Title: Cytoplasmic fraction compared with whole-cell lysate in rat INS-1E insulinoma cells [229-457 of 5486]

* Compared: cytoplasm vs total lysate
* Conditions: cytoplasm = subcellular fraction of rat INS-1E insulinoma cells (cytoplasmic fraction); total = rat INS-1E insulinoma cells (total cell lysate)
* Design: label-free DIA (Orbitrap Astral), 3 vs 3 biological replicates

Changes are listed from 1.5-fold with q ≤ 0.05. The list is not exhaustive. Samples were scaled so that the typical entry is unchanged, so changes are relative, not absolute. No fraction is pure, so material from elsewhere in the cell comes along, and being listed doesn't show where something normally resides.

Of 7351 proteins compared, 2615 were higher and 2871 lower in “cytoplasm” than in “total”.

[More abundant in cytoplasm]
* Ankyrin repeat domain 39 (Ankrd39) [A0A8I5ZSF1] | 3.4×
* Ubiquilin 2 (Ubqln2) [D4AA63] | 3.4×
* Akirin 1 (Akirin1) [D3ZTH4] | 3.4×
* Migration and invasion enhancer 1 (Mien1) [D3ZSU7] | 3.4×
* Cyclin-dependent kinase inhibitor 1B (Cdkn1b) [A0ABK0LCD0] | 3.4×
* Arkadia (RNF111) N-terminal like PKA signaling regulator 2N (Ark2n) [A0A8I6GF24] | 3.4×
* Serine/threonine-protein phosphatase 6 catalytic subunit (Ppp6c) [Q64620] | 3.4×
* Glyceraldehyde-3-phosphate dehydrogenase, pseudogene 1 (Gapdh-ps1) [A0A8I6AAX6] | 3.4×
* Zinc finger AN1-type containing 5 (Zfand5) [A0ABK0LP98] | 3.4×
* Stathmin (Ube3d) [A0ABK0L7R4] | 3.4×
* Ubiquitin-conjugating enzyme E2 C (Ube2c) [D3ZUW6] | 3.4×
* Tubulin-specific chaperone A (Tbca) [Q6PEC1] | 3.4×
* Steroid receptor RNA activator 1 (Sra1) [G3V8C6] | 3.4×
* EF-hand domain-containing protein D2 (Efhd2) [Q4FZY0] | 3.4×
* Acyl-CoA-binding protein (Dbi) [P11030] | 3.4×
* Unconventional myosin-Ie (Myo1e) [Q63356] | 3.3×
* ATP-dependent 6-phosphofructokinase, platelet type (Pfkp) [P47860] | 3.3×
* ribose-phosphate diphosphokinase (Prps1l1) [M0RBK1] | 3.3×
* Myosin light polypeptide 6 (Myl6) [Q64119] | 3.3×
* Eukaryotic peptide chain release factor subunit 1 (Etf1) [Q5U2Q7] | 3.3×
* Cyclin-dependent kinases regulatory subunit (Cks2) [A0ABK0LQH7] | 3.3×
* SH3 domain-binding glutamic acid-rich-like protein 1 (A0ABK0LCT6) | 3.3×
* Deoxyhypusine hydroxylase (Dohh) [Q5PPJ4] | 3.3×
* Mitotic spindle assembly checkpoint protein MAD2A (Mad2l1) [D4ACM2] | 3.3×
* Dynactin subunit 6 (Dctn6) [A0A8I5Y4I3] | 3.3×
* threonine--tRNA ligase (Tars1) [A0ABK0M2G2] | 3.3×
* Thioredoxin (Txn) [P11232] | 3.3×
* Na(+)/H(+) exchange regulatory cofactor NHE-RF1 (Nherf1) [Q9JJ19] | 3.3×
* Prefoldin subunit 4 (Pfdn4) [M0R5N4] | 3.3×
* ATP-dependent 6-phosphofructokinase (Pfkm) [Q52KS1] | 3.3×
* Peroxisomal biogenesis factor 19 (LOC102548286) [A0ABK0L9Y0] | 3.3×
* GABA type A receptor associated protein like 1 (Gabarapl1) [A0A8L2RBX1] | 3.3×
* Phosphatase and actin regulator (Phactr2) [A0A8I5ZMK8] | 3.3×
* SH3-containing GRB2-like protein 3-interacting protein 1 (Sgip1) [P0DJJ3] | 3.3×
* Leucine-rich repeat-containing protein 46 (Lrrc46) [Q6AXZ2] | 3.3×
* Glutamine--fructose-6-phosphate aminotransferase [isomerizing] 1 (Gfpt1) [A0A0G2KB56] | 3.3×
* Protein phosphatase 1 regulatory subunit 1B (Ppp1r1b) [Q6J4I0] | 3.2×
* Proteasome activator complex subunit 1 (Psme1) [Q6P9V7] | 3.2×
* AKT1 substrate 1 (Akt1s1) [A0ABK0L8K7] | 3.2×
* Glycogenin-1 (Gyg1) [O08730] | 3.2×
* Inosine triphosphate pyrophosphatase (Itpa) [D3ZW55] | 3.2×
* Deoxyribonuclease TATDN1 (Tatdn1) [A0A8I6AHP3] | 3.2×
* Ubiquitin-conjugating enzyme E2 G1 (Ube2g1) [P62255] | 3.2×
* tRNA-uridine aminocarboxypropyltransferase (Dtwd2) [D3ZGK2] | 3.2×
* CAP-GLY domain containing linker protein 1 (Clip1) [A0A8I5ZNR1] | 3.2×
* Tubulin polymerization-promoting protein family member 3 (Tppp3) [Q5PPN5] | 3.2×
* Phenazine biosynthesis-like protein domain containing 2 (Pbld2) [A0A8I5ZQ12] | 3.2×
* Protein kinase C and casein kinase substrate in neurons protein 1 (Pacsin1) [Q9Z0W5] | 3.2×
* TSC22 domain family protein 4 (Tsc22d4) [Q3B8N7] | 3.2×
* Chloride intracellular channel protein 1 (Clic1) [Q6MG61] | 3.2×
* NSFL1 cofactor p47 (Nsfl1c) [O35987] | 3.2×
* Ubiquitin-like protein ISG15 (Isg15) [D4A3X3] | 3.2×
* Ubiquitin carboxyl-terminal hydrolase isozyme L1 (Uchl1) [Q00981] | 3.2×
* Density-regulated protein (Denr) [D3ZU54] | 3.2×
* Phosphoglycerate mutase 1 (Pgam1) [P25113] | 3.2×
* Cellular retinoic acid-binding protein 1 (Crabp1) [P62966] | 3.2×
* Actin-related protein 2/3 complex subunit 5-like protein (Arpc5l) [A1L108] | 3.2×
* Protein N-terminal glutamine amidohydrolase (Ntaq1) [Q5BJV9] | 3.2×
* NAD(P)H dehydrogenase [quinone] 1 (Nqo1) [P05982] | 3.2×
* LRR binding FLII interacting protein 1 (Lrrfip1) [A0A8I5Y1S8] | 3.2×
* Methyltransferase-like protein 25B (Mettl25b) [Q6AYG0] | 3.2×
* ArfGAP with dual PH domains 1 (Adap1) [O88768] | 3.2×
* Phosphatidylinositol 3,4,5-trisphosphate-dependent Rac exchanger 1 protein (Prex1) [A0A8I6GLR6] | 3.2×
* Formin-binding protein 1 (Fnbp1) [Q8R511] | 3.2×
* Transcription factor EB (Tfeb) [A0A8I6ATP3] | 3.2×
* Peptidyl-prolyl cis-trans isomerase (Pin4) [M0RCP9] | 3.2×
* Acireductone dioxygenase (Adi1) [Q562C9] | 3.2×
* Retinol-binding protein 1 (Rbp1) [P02696] | 3.2×
* Mixed lineage kinase domain-like protein (Mlkl) [A0A8I5ZV82] | 3.2×
* Pyruvate kinase PKM (Pkm) [P11980] | 3.2×
* Cdc42-interacting protein 4 (Trip10) [P97531] | 3.2×
* Amphiphysin (Amph) [O08838] | 3.2×
* Ubiquitin conjugating enzyme E2 V1 (Ube2v1l1) [A0ABK0LZ33] | 3.1×
* Small glutamine rich tetratricopeptide repeat co-chaperone alpha (Sgta) [A0A8I6A276] | 3.1×
* Rab GTPase-binding effector protein 2 (Rabep2) [Q5EBC7] | 3.1×
* Secernin-1 (Scrn1) [Q6AY84] | 3.1×
* Ester hydrolase C11orf54 homolog (Bkgd) [Q5U2Q3] | 3.1×
* AlkB homolog 4, lysine demethylase (Alkbh4) [A6J081] | 3.1×
* peptidyl-tRNA hydrolase (Ptrhd1) [D3ZBG6] | 3.1×
* Tetratricopeptide repeat domain 9 (Ttc9) [A0A0G2JVE1] | 3.1×
* G protein-coupled receptor associated sorting protein 2 (Gprasp2) [D4A542] | 3.1×
* Ribulose-phosphate 3-epimerase (Rpe) [A0A0G2JW38] | 3.1×
* Hsp90 co-chaperone Cdc37-like 1 (Cdc37l1) [A0A8I5ZXN0] | 3.1×
* S-adenosylmethionine sensor upstream of mTORC1 (BMT2) [A0ABK0LM18] | 3.1×
* E3 ubiquitin-protein ligase KCMF1 (Kcmf1) [A0A8I5ZJH0] | 3.1×
* NudC domain-containing protein 2 (Nudcd2) [Q5M823] | 3.1×
* Intraflagellar transport protein 22 homolog (Ift22) [Q5FVJ7] | 3.1×
* Protein phosphatase inhibitor 2 (Ppp1r2) [P50411] | 3.1×
* Serine/threonine-protein kinase 32C (Stk32c) [D4A3D9] | 3.1×
* Leucine rich repeat containing 20 (Lrrc20) [F1LUD9] | 3.1×
* Anamorsin (Ciapin1) [A0ABK0L8M8] | 3.1×
* Rho-associated protein kinase 2 (Rock2) [A0A8I6A7C5] | 3.1×
* Actin, gamma-enteric smooth muscle (Actg2) [P63269] | 3.1×
* Peptidyl-prolyl cis-trans isomerase A (Ppia) [P10111] | 3.1×
* Alanyl-tRNA editing protein Aarsd1 (Aarsd1) [Q5XI97] | 3.1×
* 6-phosphofructo-2-kinase/fructose-2,6-bisphosphatase 2 (Pfkfb2) [Q9JJH5] | 3.1×
* Geminin, DNA replication inhibitor (Gmnn) [D3ZWJ0] | 3.1×
* Ubiquitin carboxyl-terminal hydrolase 8 (Usp8) [D3ZN39] | 3.1×
* Tyrosine--tRNA ligase (Yars1) [A0ABK0LT71] | 3.1×
* Adenosine 5'-monophosphoramidase HINT1 (Hint1) [P62959] | 3.1×
* Adenylosuccinate lyase (Adsl) [A0A8I5ZTN5] | 3.1×
* Actin-related protein 2/3 complex subunit 3 (Arpc3) [B2GV73] | 3.1×
* IQ motif containing GTPase activating protein 1 (Iqgap1) [A0A8I6AJK7] | 3×
* DNA repair protein SWI5 homolog (Swi5) [A0A8L2QIG3] | 3×
* UMP-CMP kinase (Cmpk1) [Q4KM73] | 3×
* Cofilin 2 (Cfl2) [M0RC65] | 3×
* Parkinson disease protein 7 homolog (Park7) [O88767] | 3×
* CTP synthase (Ctps1) [A0A8I5ZZ52] | 3×
* Ankyrin repeat and FYVE domain containing 1 (Ankfy1) [A0A8I5Y6Q8] | 3×
* Glyceraldehyde-3-phosphate dehydrogenase (Gapdh) [E9PTV9] | 3×
* Aspartate--tRNA ligase, cytoplasmic (Dars1) [P15178] | 3×
* Vacuolar protein-sorting-associated protein 25 (Vps25) [P0C0A1] | 3×
* Septin-4 (Septin4) [A0A096MJN4] | 3×
* TSC22 domain family protein 3 (Tsc22d3) [Q9EQZ1] | 3×

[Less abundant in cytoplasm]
* 4-aminobutyrate aminotransferase, mitochondrial (Abat) [P50554] | 51×
* Trimethyllysine dioxygenase, mitochondrial (Tmlhe) [Q91ZW6] | 51×
* Alpha-ketoglutarate dehydrogenase subunit 4 (Kgd4) [A0A8I6AK02] | 51×
* Transmembrane 9 superfamily member (Tm9sf3) [A0A8I6A822] | 50×
* Acyl-CoA (8-3)-desaturase (Fads1) [Q920R3] | 50×
* Lamin A/C (Lmna) [A0A0G2K3R2] | 50×
* Sialidase-1 (Neu1) [Q99PW3] | 50×
* Cytochrome c, somatic (Cycs) [P62898] | 50×
* GTP:AMP phosphotransferase AK3, mitochondrial (Ak3) [Q6P2A5] | 50×
* 60 kDa heat shock protein, mitochondrial (Hspd1) [P63039] | 50×
* Etoposide-induced protein 2.4 homolog (Ei24) [Q4KM77] | 49×
* Lectin, mannose-binding 2 (Lman2) [F7FPK8] | 49×
* Membrane-associated progesterone receptor component 1 (Pgrmc1) [P70580] | 49×
* Vesicle-associated membrane protein-associated protein B (Vapb) [Q9Z269] | 49×
* ATPase inhibitor, mitochondrial (Atp5if1) [Q03344] | 48×
* LYR motif containing 4 (Lyrm4) [D3ZYM7] | 48×
* Transmembrane emp24 domain-containing protein 7 (Tmed7) [D3ZTX0] | 48×
* Sorting and assembly machinery component 50 homolog (Samm50) [Q6AXV4] | 48×
* Splicing factor proline and glutamine rich (Sfpq) [A0ABZ3NND6] | 47×
* Heat shock 70 kDa protein 13 (Hspa13) [O35162] | 47×
* Transmembrane emp24 domain-containing protein 9 (Tmed9) [Q5I0E7] | 47×
* 3-hydroxyacyl-CoA dehydrogenase type-2 (Hsd17b10) [O70351] | 46×
* DNA topoisomerase 1 (Top1) [Q9WUL0] | 46×
* NADH-cytochrome b5 reductase 3 (Cyb5r3) [P20070] | 45×
* Dolichyl-diphosphooligosaccharide--protein glycosyltransferase subunit 2 (Rpn2) [P25235] | 45×
* NADH dehydrogenase [ubiquinone] flavoprotein 1, mitochondrial (Ndufv1) [Q5XIH3] | 45×
* Biphenyl hydrolase like (Bphl) [F7FBS0] | 45×
* Heme oxygenase 2 (Hmox2) [P23711] | 45×
* Peroxisomal multifunctional enzyme type 2 (Hsd17b4) [P97852] | 45×
* Palmitoyltransferase (Zdhhc13) [E9PU37] | 45×
* Translocating chain-associated membrane protein 1 (Tram1) [Q5XI41] | 44×
* Phosphoenolpyruvate carboxykinase (Pck2) [F1LQJ7] | 44×
* Neutral cholesterol ester hydrolase 1 (Nceh1) [B2GV54] | 44×
* Neural proliferation differentiation and control protein 1 (Npdc1) [A0A8I6AS12] | 44×
* Endonuclease domain containing 1 (Endod1) [D3ZIP8] | 44×
* Ornithine aminotransferase, mitochondrial (Oat) [P04182] | 44×
* Dihydrolipoyllysine-residue acetyltransferase component of pyruvate dehydrogenase complex, mitochondrial (Dlat) [P08461] | 44×
* Protein LYRIC (Mtdh) [Q9Z1W6] | 44×
* Iron-sulfur cluster assembly factor IBA57, mitochondrial (Iba57) [D4ADG2] | 44×
* 2-oxoglutarate dehydrogenase complex component E1 (Ogdh) [A0A8L2R156] | 44×
* Ganglioside-induced differentiation-associated protein 1 (Gdap1) [D4A5X7] | 43×
* Ribosome-recycling factor, mitochondrial (Mrrf) [Q5RKI9] | 43×
* SEL1L adaptor subunit of SYVN1 ubiquitin ligase (Sel1l) [G3V9D3] | 43×
* Very-long-chain 3-oxoacyl-CoA reductase (Hsd17b12) [Q6P7R8] | 43×
* Lectin, mannose-binding, 1 (Lman1) [A0A0G2JXC1] | 43×
* 7-dehydrocholesterol reductase (Dhcr7) [Q9Z2Z8] | 43×
* Aldehyde dehydrogenase family 3 member A2 (Aldh3a2) [A0A8I6AF13] | 42×
* DnaJ homolog subfamily B member 11 (Dnajb11) [Q6TUG0] | 42×
* Thioredoxin-dependent peroxide reductase, mitochondrial (Prdx3) [A0A8I5ZMG4] | 42×
* Malic enzyme (Me2) [A0A0G2K502] | 42×
* Regulated endocrine-specific protein 18 (Resp18) [P47940] | 42×
* Stomatin-like protein 2, mitochondrial (Stoml2) [Q4FZT0] | 42×
* Enoyl-CoA delta isomerase 2 (Eci2) [Q5XIC0] | 42×
* Acid phosphatase 6, lysophosphatidic (Acp6) [Q4FZU0] | 41×
* Transmembrane emp24 domain-containing protein 10 (Tmed10) [Q63584] | 41×
* RNA-binding protein with serine-rich domain 1 (Rnps1) [Q6AYK1] | 41×
* Ribosome-binding protein 1 (Rrbp1) [F1M853] | 41×
* NADH dehydrogenase [ubiquinone] iron-sulfur protein 2, mitochondrial (Ndufs2) [Q641Y2] | 41×
* Sterol-4-alpha-carboxylate 3-dehydrogenase, decarboxylating (Nsdhl) [Q5PPL3] | 41×
* Glucoside xylosyltransferase 1 (Gxylt1) [Q6GX83] | 41×
* Signal peptidase complex subunit 2 (Spcs2) [D3ZD11] | 41×
* Vesicle-associated membrane protein-associated protein A (Vapa) [Q9Z270] | 40×
* RNA-binding protein 25 (Rbm25) [A0A8I6GMR5] | 40×
* Ras-related protein Rap-1A (Rap1a) [P62836] | 40×
* Tetraspanin (Tspan7) [B0BNE7] | 40×
* Protein YIPF4 (Yipf4) [Q5M7T4] | 40×
* Sterol carrier protein 2 (Scp2) [A0A0G2KAC1] | 40×
* Nipsnap homolog 1 (Nipsnap1) [A0A8I5ZW49] | 40×
* ER lumen protein-retaining receptor 1 (Kdelr1) [Q569A6] | 39×
* Mitochondrial potassium channel ATP-binding subunit (Abcb8) [Q5RKI8] | 39×
* Solute carrier family 25 member 3 (Tmpo) [A0A8I6AFR4] | 39×
* FAST kinase domain-containing protein 4 (Tbrg4) [Q5M9G9] | 39×
* Glutathione S-transferase kappa 1 (Gstk1) [P24473] | 39×
* Glucosylceramidase (Gba1) [M0R3L8] | 39×
* ER membrane protein complex subunit 2 (Emc2) [B0BNG0] | 38×
* Isovaleryl-CoA dehydrogenase, mitochondrial (Ivd) [P12007] | 38×
* ATP synthase F(1) complex subunit delta, mitochondrial (Atp5f1d) [G3V7Y3] | 38×
* 3-hydroxyisobutyrate dehydrogenase, mitochondrial (Hibadh) [P29266] | 38×
* Long-chain specific acyl-CoA dehydrogenase, mitochondrial (Acadl) [P15650] | 38×
* NADP-retinol dehydrogenase (Rdh11) [A0A8I6G5Z7] | 37×
* Peroxisomal 2,4-dienoyl-CoA reductase [(3E)-enoyl-CoA-producing] (Decr2) [Q9Z2M4] | 37×
* Isocitrate dehydrogenase (Idh3g) [A0A8I6AU67] | 37×
* Protein YIPF3 (Yipf3) [Q6TUD4] | 37×
* UDP-glucose:glycoprotein glucosyltransferase 1 (Uggt1) [Q9JLA3] | 37×
* Thyroid hormone receptor-associated protein 3 (Thrap3) [Q5M7V8] | 37×
* Serine and arginine rich splicing factor 3 (Srsf3) [A0A8I6A2P1] | 37×
* MICOS complex subunit MIC13 (Micos13) [M0R719] | 36×
* Dihydrolipoyl dehydrogenase, mitochondrial (Dld) [Q6P6R2] | 36×
* Myb-binding protein 1A (Mybbp1a) [O35821] | 36×
* Transmembrane p24 trafficking protein 4 (Tmed4) [A0ABK0LKE2] | 36×
* Receptor expression-enhancing protein 5 (Reep5) [B2RZ37] | 36×
* Elongation factor G, mitochondrial (Gfm1) [Q07803] | 36×
* Protein disulfide isomerase Creld1 (Creld1) [Q4V7F2] | 36×
* Polypeptide N-acetylgalactosaminyltransferase (Galnt2) [D3ZFD2] | 36×
* Succinate dehydrogenase [ubiquinone] iron-sulfur subunit, mitochondrial (Sdhb) [P21913] | 36×
* Methylmalonyl CoA epimerase (Mcee) [A0A8I6AMQ5] | 36×
* Methylcrotonoyl-CoA carboxylase beta chain, mitochondrial (Mccc2) [Q5XIT9] | 36×
* Transcription factor A, mitochondrial (Tfam) [Q91ZW1] | 36×
* Surfeit locus protein 1 (Surf4) [Q7TP91] | 36×
* Sulfite oxidase, mitochondrial (Suox) [G3V6R5] | 36×
* Pituitary tumor-transforming gene 1 protein-interacting protein (Pttg1ip) [Q6P767] | 35×
* NADH dehydrogenase [ubiquinone] flavoprotein 2, mitochondrial (Ndufv2) [P19234] | 35×
* Nucleolar RNA helicase 2 (Ddx21) [Q3B8Q1] | 35×
* Cysteine desulfurase (Nfs1) [Q3MHT2] | 35×
* Torsin-1A (Tor1a) [Q68G38] | 35×
* Small ribosomal subunit protein mS26 (Mrps26) [Q9EPJ3] | 35×
* Mitochondrial proton/calcium exchanger protein (Letm1) [Q5XIN6] | 35×
* Protein disulfide-isomerase TMX3 (Tmx3) [M0R402] | 35×
* Peptidyl-prolyl cis-trans isomerase B (Ppib) [P24368] | 34×
* Large neutral amino acids transporter small subunit 1 (Slc7a5) [Q63016] | 34×
* Amine oxidase (Maoa) [A0A8I6AT92] | 34×
* Thiol methyltransferase 1A (Tmt1a) [A0A8I6A343] | 34×
* RT1 class I, locus CE16 (RT1-CE16) [A0ABK0L6U0] | 34×
* Endoplasmic reticulum-Golgi intermediate compartment protein (Ergic1) [A0ABK0LBR7] | 34×
* 2-oxoglutarate dehydrogenase-like, mitochondrial (Ogdhl) [D3ZQD3] | 33×